# PP_4748 – Amino acid ABC transporter, periplasmic amino acid-binding protein in Pseudomonas putida

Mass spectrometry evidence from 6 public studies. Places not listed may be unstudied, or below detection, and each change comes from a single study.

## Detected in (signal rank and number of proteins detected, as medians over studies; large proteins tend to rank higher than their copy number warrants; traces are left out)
  cultured cells: no. 1200 of 2000 (4 studies, 1100 to 2300)

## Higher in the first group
  engineered Pseudomonas putida KT2440 strain 2162 cells; fleQ deletion vs parent strain: 3.1-fold (n=4)
  engineered Pseudomonas putida KT2440 strain 2162 cells; gacA deletion vs parent strain: 6.4-fold (n=4)
  Pseudomonas putida KT2440 CRISPRi strains engineered for isoprenol production; CRISPRi PP_0368+PP_0812+PP_0814 vs control strain: 5.3-fold (n=3)
  Pseudomonas putida KT2440 CRISPRi strains engineered for isoprenol production; CRISPRi PP_0812+PP_0813+PP_0814 vs control strain: 7-fold (n=3)
  Pseudomonas putida KT2440 CRISPRi strains engineered for isoprenol production; CRISPRi PP_0812+PP_0813+PP_4189 vs control strain: 11-fold (n=3)
  Pseudomonas putida KT2440 CRISPRi strains engineered for isoprenol production; CRISPRi PP_0812+PP_0815+PP_4189 vs control strain: 6.9-fold (n=3)

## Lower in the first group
  engineered Pseudomonas putida KT2440 strain grown in M9 minimal medium; L-malate added to D-alanine vs D-alanine alone: 2.2-fold (n=3)
  engineered Pseudomonas putida KT2440 strain grown in M9 minimal medium; p-coumarate added to D-alanine and L-malate vs D-alanine and L-malate alone: 2.7-fold (n=3)
  Pseudomonas putida KT2440 strain HGL0640 cultured in M9 glucose medium; isoprenol vs no isoprenol: 2.2-fold (n=3)
  Pseudomonas putida KT2440 cells; 0.5 uM PQQ vs DMSO, start-phase culture: 1.7-fold (n=4)